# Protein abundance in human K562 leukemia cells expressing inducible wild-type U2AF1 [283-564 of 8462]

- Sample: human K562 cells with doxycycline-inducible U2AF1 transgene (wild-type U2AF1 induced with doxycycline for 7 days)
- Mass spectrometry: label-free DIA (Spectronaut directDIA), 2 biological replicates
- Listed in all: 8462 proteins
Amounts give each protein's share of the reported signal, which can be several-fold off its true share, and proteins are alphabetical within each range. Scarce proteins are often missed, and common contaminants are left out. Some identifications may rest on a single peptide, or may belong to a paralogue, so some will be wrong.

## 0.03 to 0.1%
{"Gene name": "ABCF1", "Description": "ATP-binding cassette sub-family F member 1"}
{"Gene name": "ACAT1", "Description": "Acetyl-CoA acetyltransferase, mitochondrial"}
{"Gene name": "ACIN1", "Description": "Apoptotic chromatin condensation inducer in the nucleus"}
{"Gene name": "ACLY", "Description": "ATP-citrate synthase"}
{"Gene name": "ACP1", "Description": "Low molecular weight phosphotyrosine protein phosphatase"}
{"Gene name": "ACTA2/ACTG2", "Description": "Actin, aortic smooth muscle"}
{"Gene name": "AIMP1", "Description": "Aminoacyl tRNA synthase complex-interacting multifunctional protein 1"}
{"Gene name": "ALDH1A2", "Description": "Retinal dehydrogenase 2"}
{"Gene name": "ANXA11", "Description": "Annexin A11"}
{"Gene name": "ANXA7", "Description": "Annexin A7"}
{"Gene name": "APRT", "Description": "Adenine phosphoribosyltransferase"}
{"Gene name": "ARHGDIA", "Description": "Rho GDP-dissociation inhibitor 1"}
{"Gene name": "ARIH2", "Description": "E3 ubiquitin-protein ligase ARIH2"}
{"Gene name": "ASNS", "Description": "Asparagine synthetase [glutamine-hydrolyzing]"}
{"Gene name": "ATAD3A", "Description": "ATPase family AAA domain-containing protein 3A"}
{"Gene name": "ATIC", "Description": "Bifunctional purine biosynthesis protein ATIC"}
{"Gene name": "ATP1A1", "Description": "Sodium/potassium-transporting ATPase subunit alpha-1"}
{"Gene name": "ATP5F1D", "Description": "ATP synthase F(1) complex subunit delta, mitochondrial"}
{"Gene name": "ATP5MF", "Description": "ATP synthase F(0) complex subunit f, mitochondrial"}
{"Gene name": "ATP5MG", "Description": "ATP synthase F(0) complex subunit g, mitochondrial"}
{"Gene name": "ATP5PB", "Description": "ATP synthase peripheral stalk subunit b, mitochondrial"}
{"Gene name": "ATP5PD", "Description": "ATP synthase peripheral stalk subunit d, mitochondrial"}
{"Gene name": "ATP5PF", "Description": "ATP synthase peripheral stalk subunit F6, mitochondrial"}
{"Gene name": "BAG6", "Description": "Large proline-rich protein BAG6"}
{"Gene name": "BANF1", "Description": "Barrier-to-autointegration factor"}
{"Gene name": "BLMH", "Description": "Bleomycin hydrolase"}
{"Gene name": "BZW2", "Description": "eIF5-mimic protein 1"}
{"Gene name": "C1orf167", "Description": "Uncharacterized protein C1orf167"}
{"Gene name": "CACYBP", "Description": "Calcyclin-binding protein"}
{"Gene name": "CAD", "Description": "Multifunctional protein CAD"}
{"Gene name": "CALU", "Description": "Calumenin"}
{"Gene name": "CAPZB", "Description": "F-actin-capping protein subunit beta"}
{"Gene name": "CARS1", "Description": "Cysteine--tRNA ligase, cytoplasmic"}
{"Gene name": "CBX3", "Description": "Chromobox protein homolog 3"}
{"Gene name": "CCAR2", "Description": "Cell cycle and apoptosis regulator protein 2"}
{"Gene name": "CDC37", "Description": "Hsp90 co-chaperone Cdc37"}
{"Gene name": "CDC42", "Description": "Cell division control protein 42 homolog"}
{"Gene name": "CDK1", "Description": "Cyclin-dependent kinase 1"}
{"Gene name": "CKAP5", "Description": "Cytoskeleton-associated protein 5"}
{"Gene name": "CLNS1A", "Description": "Methylosome subunit pICln"}
{"Gene name": "CLTA", "Description": "Clathrin light chain A"}
{"Gene name": "CLTCL1", "Description": "Clathrin heavy chain 2"}
{"Gene name": "CNBP", "Description": "CCHC-type zinc finger nucleic acid binding protein"}
{"Gene name": "COMT", "Description": "Catechol O-methyltransferase"}
{"Gene name": "COPA", "Description": "Coatomer subunit alpha"}
{"Gene name": "COPB2", "Description": "Coatomer subunit beta'"}
{"Gene name": "CORO1B", "Description": "Coronin-1B"}
{"Gene name": "COX4I1", "Description": "Cytochrome c oxidase subunit 4 isoform 1, mitochondrial"}
{"Gene name": "COX5A", "Description": "Cytochrome c oxidase subunit 5A, mitochondrial"}
{"Gene name": "COX5B", "Description": "Cytochrome c oxidase subunit 5B, mitochondrial"}
{"Gene name": "COX6B1", "Description": "Cytochrome c oxidase subunit 6B1"}
{"Gene name": "COX7A2", "Description": "Cytochrome c oxidase subunit 7A2, mitochondrial"}
{"Gene name": "CPOX", "Description": "Oxygen-dependent coproporphyrinogen-III oxidase, mitochondrial"}
{"Gene name": "CRKL", "Description": "Crk-like protein"}
{"Gene name": "CSE1L", "Description": "Exportin-2"}
{"Gene name": "CTTN", "Description": "Src substrate cortactin"}
{"Gene name": "DAZAP1", "Description": "DAZ-associated protein 1"}
{"Gene name": "DDOST", "Description": "Dolichyl-diphosphooligosaccharide--protein glycosyltransferase 48 kDa subunit"}
{"Gene name": "DDX17", "Description": "Probable ATP-dependent RNA helicase DDX17"}
{"Gene name": "DDX3X", "Description": "ATP-dependent RNA helicase DDX3X"}
{"Gene name": "DECR1", "Description": "2,4-dienoyl-CoA reductase [(3E)-enoyl-CoA-producing], mitochondrial"}
{"Gene name": "DRG1", "Description": "Developmentally-regulated GTP-binding protein 1"}
{"Gene name": "DYNC1H1", "Description": "Cytoplasmic dynein 1 heavy chain 1"}
{"Gene name": "ECD", "Description": "Protein ecdysoneless homolog"}
{"Gene name": "EEF1E1", "Description": "Eukaryotic translation elongation factor 1 epsilon-1"}
{"Gene name": "EIF2S2", "Description": "Eukaryotic translation initiation factor 2 subunit 2"}
{"Gene name": "EIF3B", "Description": "Eukaryotic translation initiation factor 3 subunit B"}
{"Gene name": "EIF3C", "Description": "Eukaryotic translation initiation factor 3 subunit C"}
{"Gene name": "EIF3G", "Description": "Eukaryotic translation initiation factor 3 subunit G"}
{"Gene name": "EIF4B", "Description": "Eukaryotic translation initiation factor 4B"}
{"Gene name": "EIF4G1", "Description": "Eukaryotic translation initiation factor 4 gamma 1"}
{"Gene name": "EIF4H", "Description": "Eukaryotic translation initiation factor 4H"}
{"Gene name": "EIF6", "Description": "Eukaryotic translation initiation factor 6"}
{"Gene name": "ELAVL1", "Description": "ELAV-like protein 1"}
{"Gene name": "ELOB", "Description": "Elongin-B"}
{"Gene name": "EPRS1", "Description": "Bifunctional glutamate/proline--tRNA ligase"}
{"Gene name": "ERH", "Description": "Enhancer of rudimentary homolog"}
{"Gene name": "ERP29", "Description": "Endoplasmic reticulum resident protein 29"}
{"Gene name": "ESYT1", "Description": "Extended synaptotagmin-1"}
{"Gene name": "ETFA", "Description": "Electron transfer flavoprotein subunit alpha, mitochondrial"}
{"Gene name": "ETFB", "Description": "Electron transfer flavoprotein subunit beta"}
{"Gene name": "EWSR1", "Description": "RNA-binding protein EWS"}
{"Gene name": "EZR", "Description": "Ezrin"}
{"Gene name": "FARSA", "Description": "Phenylalanine--tRNA ligase alpha subunit"}
{"Gene name": "FASN", "Description": "Fatty acid synthase"}
{"Gene name": "FEN1", "Description": "Flap endonuclease 1"}
{"Gene name": "FH", "Description": "Fumarate hydratase, mitochondrial"}
{"Gene name": "FKBP2", "Description": "Peptidyl-prolyl cis-trans isomerase FKBP2"}
{"Gene name": "FKBP3", "Description": "Peptidyl-prolyl cis-trans isomerase FKBP3"}
{"Gene name": "FKBP4", "Description": "Peptidyl-prolyl cis-trans isomerase FKBP4"}
{"Gene name": "FLNA", "Description": "Filamin-A"}
{"Gene name": "FLNC", "Description": "Filamin-C"}
{"Gene name": "FUBP1", "Description": "Far upstream element-binding protein 1"}
{"Gene name": "G6PD", "Description": "Glucose-6-phosphate 1-dehydrogenase"}
{"Gene name": "GAGE7/GAGE12F/GAGE12G/…", "Description": "G antigen 7"}
{"Gene name": "GANAB", "Description": "Neutral alpha-glucosidase AB"}
{"Gene name": "GARS1", "Description": "Glycine--tRNA ligase"}
{"Gene name": "GLO1", "Description": "Lactoylglutathione lyase"}
{"Gene name": "GMPS", "Description": "GMP synthase [glutamine-hydrolyzing]"}
{"Gene name": "GSR", "Description": "Glutathione reductase, mitochondrial"}
{"Gene name": "H1-3", "Description": "Histone H1.3"}
{"Gene name": "H2AX", "Description": "Histone H2AX"}
{"Gene name": "H2BC17", "Description": "Histone H2B type 1-O"}
{"Gene name": "H3-7", "Description": "Histone H3-7"}
{"Gene name": "HADHA", "Description": "Trifunctional enzyme subunit alpha, mitochondrial"}
{"Gene name": "HADHB", "Description": "Trifunctional enzyme subunit beta, mitochondrial"}
{"Gene name": "HAT1", "Description": "Histone acetyltransferase type B catalytic subunit"}
{"Gene name": "HDGF", "Description": "Hepatoma-derived growth factor"}
{"Gene name": "HIGD1A", "Description": "HIG1 domain family member 1A, mitochondrial"}
{"Gene name": "HK1", "Description": "Hexokinase-1"}
{"Gene name": "HMGN1", "Description": "Non-histone chromosomal protein HMG-14"}
{"Gene name": "HNRNPH3", "Description": "Heterogeneous nuclear ribonucleoprotein H3"}
{"Gene name": "HNRNPUL2", "Description": "Heterogeneous nuclear ribonucleoprotein U-like protein 2"}
{"Gene name": "HSD17B10", "Description": "3-hydroxyacyl-CoA dehydrogenase type-2"}
{"Gene name": "HSPH1", "Description": "Heat shock protein 105 kDa"}
{"Gene name": "IARS1", "Description": "Isoleucine--tRNA ligase, cytoplasmic"}
{"Gene name": "IGF2BP1", "Description": "Insulin-like growth factor 2 mRNA-binding protein 1"}
{"Gene name": "IGF2BP3", "Description": "Insulin-like growth factor 2 mRNA-binding protein 3"}
{"Gene name": "ILF3", "Description": "Interleukin enhancer-binding factor 3"}
{"Gene name": "IPO7", "Description": "Importin-7"}
{"Gene name": "IQGAP1", "Description": "Ras GTPase-activating-like protein IQGAP1"}
{"Gene name": "JPT1", "Description": "Jupiter microtubule associated homolog 1"}
{"Gene name": "JPT2", "Description": "Jupiter microtubule associated homolog 2"}
{"Gene name": "KARS1", "Description": "Lysine--tRNA ligase"}
{"Gene name": "KPNA2", "Description": "Importin subunit alpha-1"}
{"Gene name": "KRT19", "Description": "Keratin, type I cytoskeletal 19"}
{"Gene name": "LASP1", "Description": "LIM and SH3 domain protein 1"}
{"Gene name": "LBR", "Description": "Delta(14)-sterol reductase LBR"}
{"Gene name": "LMNB1", "Description": "Lamin-B1"}
{"Gene name": "LRRK1", "Description": "Leucine-rich repeat serine/threonine-protein kinase 1"}
{"Gene name": "LSM3", "Description": "U6 snRNA-associated Sm-like protein LSm3"}
{"Gene name": "MACROH2A1", "Description": "Core histone macro-H2A.1"}
{"Gene name": "MAN2C1", "Description": "Alpha-mannosidase 2C1"}
{"Gene name": "MAP4", "Description": "Microtubule-associated protein 4"}
{"Gene name": "MAPK1", "Description": "Mitogen-activated protein kinase 1"}
{"Gene name": "MAPRE1", "Description": "Microtubule-associated protein RP/EB family member 1"}
{"Gene name": "MARS1", "Description": "Methionine--tRNA ligase, cytoplasmic"}
{"Gene name": "MATR3", "Description": "Matrin-3"}
{"Gene name": "MCM2", "Description": "DNA replication licensing factor MCM2"}
{"Gene name": "MCM3", "Description": "DNA replication licensing factor MCM3"}
{"Gene name": "MCM5", "Description": "DNA replication licensing factor MCM5"}
{"Gene name": "MCM7", "Description": "DNA replication licensing factor MCM7"}
{"Gene name": "MT-CO2", "Description": "Cytochrome c oxidase subunit 2"}
{"Gene name": "MTHFD1", "Description": "C-1-tetrahydrofolate synthase, cytoplasmic"}
{"Gene name": "MTPN", "Description": "Myotrophin"}
{"Gene name": "MYH10", "Description": "Myosin-10"}
{"Gene name": "MYL12B/MYL12A", "Description": "Myosin regulatory light chain 12B"}
{"Gene name": "MYL4", "Description": "Myosin light chain 4"}
{"Gene name": "NAMPT", "Description": "Nicotinamide phosphoribosyltransferase"}
{"Gene name": "NARS1", "Description": "Asparagine--tRNA ligase, cytoplasmic"}
{"Gene name": "NAT10", "Description": "RNA cytidine acetyltransferase"}
{"Gene name": "NCOR1", "Description": "Nuclear receptor corepressor 1"}
{"Gene name": "NME1", "Description": "Nucleoside diphosphate kinase A"}
{"Gene name": "NOP58", "Description": "Nucleolar protein 58"}
{"Gene name": "NUP93", "Description": "Nuclear pore complex protein Nup93"}
{"Gene name": "OLA1", "Description": "Obg-like ATPase 1"}
{"Gene name": "OXSR1", "Description": "Serine/threonine-protein kinase OSR1"}
{"Gene name": "P4HA1", "Description": "Prolyl 4-hydroxylase subunit alpha-1"}
{"Gene name": "PAGE5", "Description": "P antigen family member 5"}
{"Gene name": "PCMT1", "Description": "Protein-L-isoaspartate(D-aspartate) O-methyltransferase"}
{"Gene name": "PCNA", "Description": "Proliferating cell nuclear antigen"}
{"Gene name": "PDCD6IP", "Description": "Programmed cell death 6-interacting protein"}
{"Gene name": "PGAM5", "Description": "Serine/threonine-protein phosphatase PGAM5, mitochondrial"}
{"Gene name": "PGD", "Description": "6-phosphogluconate dehydrogenase, decarboxylating"}
{"Gene name": "PGP", "Description": "Glycerol-3-phosphate phosphatase"}
{"Gene name": "PHB2", "Description": "Prohibitin-2"}
{"Gene name": "PHGDH", "Description": "D-3-phosphoglycerate dehydrogenase"}
{"Gene name": "PPA1", "Description": "Inorganic pyrophosphatase"}
{"Gene name": "PPP1CA", "Description": "Serine/threonine-protein phosphatase PP1-alpha catalytic subunit"}
{"Gene name": "PPP2R1A", "Description": "Serine/threonine-protein phosphatase 2A 65 kDa regulatory subunit A alpha isoform"}
{"Gene name": "PRDX5", "Description": "Peroxiredoxin-5, mitochondrial"}
{"Gene name": "PRKCSH", "Description": "Glucosidase 2 subunit beta"}
{"Gene name": "PRMT1", "Description": "Protein arginine N-methyltransferase 1"}
{"Gene name": "PRPF19", "Description": "Pre-mRNA-processing factor 19"}
{"Gene name": "PSMA4", "Description": "Proteasome subunit alpha type-4"}
{"Gene name": "PSMA6", "Description": "Proteasome subunit alpha type-6"}
{"Gene name": "PSMA7", "Description": "Proteasome subunit alpha type-7"}
{"Gene name": "PSMB1", "Description": "Proteasome subunit beta type-1"}
{"Gene name": "PSMB2", "Description": "Proteasome subunit beta type-2"}
{"Gene name": "PSMB6", "Description": "Proteasome subunit beta type-6"}
{"Gene name": "PSMC4", "Description": "26S proteasome regulatory subunit 6B"}
{"Gene name": "PSMD13", "Description": "26S proteasome non-ATPase regulatory subunit 13"}
{"Gene name": "PSMD5", "Description": "26S proteasome non-ATPase regulatory subunit 5"}
{"Gene name": "PSME1", "Description": "Proteasome activator complex subunit 1"}
{"Gene name": "PSME3", "Description": "Proteasome activator complex subunit 3"}
{"Gene name": "PTBP1", "Description": "Polypyrimidine tract-binding protein 1"}
{"Gene name": "PTBP3", "Description": "Polypyrimidine tract-binding protein 3"}
{"Gene name": "PTPRC", "Description": "Receptor-type tyrosine-protein phosphatase C"}
{"Gene name": "PUF60", "Description": "Poly(U)-binding-splicing factor PUF60"}
{"Gene name": "QPRT", "Description": "Nicotinate-nucleotide pyrophosphorylase [carboxylating]"}
{"Gene name": "RAB11A", "Description": "Ras-related protein Rab-11A"}
{"Gene name": "RAB7A", "Description": "Ras-related protein Rab-7a"}
{"Gene name": "RAC1", "Description": "Ras-related C3 botulinum toxin substrate 1"}
{"Gene name": "RAD23A", "Description": "UV excision repair protein RAD23 homolog A"}
{"Gene name": "RAD23B", "Description": "UV excision repair protein RAD23 homolog B"}
{"Gene name": "RALY", "Description": "RNA-binding protein Raly"}
{"Gene name": "RAP1B", "Description": "Ras-related protein Rap-1b"}
{"Gene name": "RBM12", "Description": "RNA-binding protein 12"}
{"Gene name": "RCC1", "Description": "Regulator of chromosome condensation"}
{"Gene name": "RCC2", "Description": "Protein RCC2"}
{"Gene name": "RHOC", "Description": "Rho-related GTP-binding protein RhoC"}
{"Gene name": "RNH1", "Description": "Ribonuclease inhibitor"}
{"Gene name": "RPL26", "Description": "Large ribosomal subunit protein uL24"}
{"Gene name": "RPL29", "Description": "Large ribosomal subunit protein eL29"}
{"Gene name": "RPL32", "Description": "Large ribosomal subunit protein eL32"}
{"Gene name": "RPL36A", "Description": "Large ribosomal subunit protein eL42"}
{"Gene name": "RPL5", "Description": "Large ribosomal subunit protein uL18"}
{"Gene name": "RPL9", "Description": "Large ribosomal subunit protein uL6"}
{"Gene name": "RPS17", "Description": "Small ribosomal subunit protein eS17"}
{"Gene name": "RPS23", "Description": "Small ribosomal subunit protein uS12"}
{"Gene name": "RPS27L", "Description": "Ribosomal protein eS27-like"}
{"Gene name": "RSL1D1", "Description": "Ribosomal L1 domain-containing protein 1"}
{"Gene name": "RTN4", "Description": "Reticulon-4"}
{"Gene name": "RUVBL1", "Description": "RuvB-like 1"}
{"Gene name": "RUVBL2", "Description": "RuvB-like 2"}
{"Gene name": "SAFB2", "Description": "Scaffold attachment factor B2"}
{"Gene name": "SAMSN1", "Description": "SAM domain-containing protein SAMSN-1"}
{"Gene name": "SARNP", "Description": "SAP domain-containing ribonucleoprotein"}
{"Gene name": "SARS1", "Description": "Serine--tRNA ligase, cytoplasmic"}
{"Gene name": "SCCPDH", "Description": "Saccharopine dehydrogenase-like oxidoreductase"}
{"Gene name": "SDHA", "Description": "Succinate dehydrogenase [ubiquinone] flavoprotein subunit, mitochondrial"}
{"Gene name": "SEC61B", "Description": "Protein transport protein Sec61 subunit beta"}
{"Gene name": "SEPTIN11", "Description": "Septin-11"}
{"Gene name": "SERBP1", "Description": "SERPINE1 mRNA-binding protein 1"}
{"Gene name": "SF3B2", "Description": "Splicing factor 3B subunit 2"}
{"Gene name": "SF3B3", "Description": "Splicing factor 3B subunit 3"}
{"Gene name": "SFXN1", "Description": "Sideroflexin-1"}
{"Gene name": "SHMT2", "Description": "Serine hydroxymethyltransferase, mitochondrial"}
{"Gene name": "SKP1", "Description": "S-phase kinase-associated protein 1"}
{"Gene name": "SLC25A1", "Description": "Tricarboxylate transport protein, mitochondrial"}
{"Gene name": "SMC4", "Description": "Structural maintenance of chromosomes protein 4"}
{"Gene name": "SNRNP70", "Description": "U1 small nuclear ribonucleoprotein 70 kDa"}
{"Gene name": "SNRPB", "Description": "Small nuclear ribonucleoprotein-associated proteins B and B'"}
{"Gene name": "SNRPE", "Description": "Small nuclear ribonucleoprotein E"}
{"Gene name": "SNRPG", "Description": "Small nuclear ribonucleoprotein G"}
{"Gene name": "SNU13", "Description": "NHP2-like protein 1"}
{"Gene name": "SPTAN1", "Description": "Spectrin alpha chain, non-erythrocytic 1"}
{"Gene name": "SRM", "Description": "Spermidine synthase"}
{"Gene name": "SRP14", "Description": "Signal recognition particle 14 kDa protein"}
{"Gene name": "SRP9", "Description": "Signal recognition particle 9 kDa protein"}
{"Gene name": "SRRM2", "Description": "Serine/arginine repetitive matrix protein 2"}
{"Gene name": "SRSF11", "Description": "Serine/arginine-rich splicing factor 11"}
{"Gene name": "SRSF6", "Description": "Serine/arginine-rich splicing factor 6"}
{"Gene name": "SRSF9", "Description": "Serine/arginine-rich splicing factor 9"}
{"Gene name": "SYNCRIP", "Description": "Heterogeneous nuclear ribonucleoprotein Q"}
{"Gene name": "TARS3", "Description": "Threonine--tRNA ligase 2, cytoplasmic"}
{"Gene name": "TFAM", "Description": "Transcription factor A, mitochondrial"}
{"Gene name": "TFRC", "Description": "Transferrin receptor protein 1"}
{"Gene name": "TK1", "Description": "Thymidine kinase, cytosolic"}
{"Gene name": "TLN1", "Description": "Talin-1"}
{"Gene name": "TMPO", "Description": "Lamina-associated polypeptide 2, isoforms beta/gamma"}
{"Gene name": "TMSB10", "Description": "Thymosin beta-10"}
{"Gene name": "TOMM22", "Description": "Mitochondrial import receptor subunit TOM22 homolog"}
{"Gene name": "TOP2A", "Description": "DNA topoisomerase 2-alpha"}
{"Gene name": "TOP2B", "Description": "DNA topoisomerase 2-beta"}
{"Gene name": "TPM3", "Description": "Tropomyosin alpha-3 chain"}
{"Gene name": "TRIM28", "Description": "Transcription intermediary factor 1-beta"}
{"Gene name": "TSN", "Description": "Translin"}
{"Gene name": "TUBAL3", "Description": "Tubulin alpha chain-like 3"}
{"Gene name": "TXNDC17", "Description": "Thioredoxin domain-containing protein 17"}
{"Gene name": "U2AF1", "Description": "Splicing factor U2AF 35 kDa subunit"}
{"Gene name": "U2AF2", "Description": "Splicing factor U2AF 65 kDa subunit"}
{"Gene name": "UBE2I", "Description": "SUMO-conjugating enzyme UBC9"}
{"Gene name": "UBE2K", "Description": "Ubiquitin-conjugating enzyme E2 K"}
{"Gene name": "UBE2V1", "Description": "Ubiquitin-conjugating enzyme E2 variant 1"}
{"Gene name": "UBE2V2", "Description": "Ubiquitin-conjugating enzyme E2 variant 2"}
{"Gene name": "UPF1", "Description": "Regulator of nonsense transcripts 1"}
{"Gene name": "UQCRC1", "Description": "Cytochrome b-c1 complex subunit 1, mitochondrial"}
{"Gene name": "UQCRC2", "Description": "Cytochrome b-c1 complex subunit 2, mitochondrial"}
{"Gene name": "USP14", "Description": "Ubiquitin carboxyl-terminal hydrolase 14"}
{"Gene name": "VAT1", "Description": "Synaptic vesicle membrane protein VAT-1 homolog"}
{"Gene name": "VCL", "Description": "Vinculin"}
{"Gene name": "VPS26A", "Description": "Vacuolar protein sorting-associated protein 26A"}
{"Gene name": "VPS35", "Description": "Vacuolar protein sorting-associated protein 35"}
{"Gene name": "WDR1", "Description": "WD repeat-containing protein 1"}
{"Gene name": "XRCC5", "Description": "X-ray repair cross-complementing protein 5"}
{"Gene name": "XRCC6", "Description": "X-ray repair cross-complementing protein 6"}
{"Gene name": "YARS1", "Description": "Tyrosine--tRNA ligase, cytoplasmic"}
{"Gene name": "YBX1", "Description": "Y-box-binding protein 1"}
{"Gene name": "YWHAE", "Description": "14-3-3 protein epsilon"}
{"Gene name": "YWHAH", "Description": "14-3-3 protein eta"}
{"Gene name": "YWHAQ", "Description": "14-3-3 protein theta"}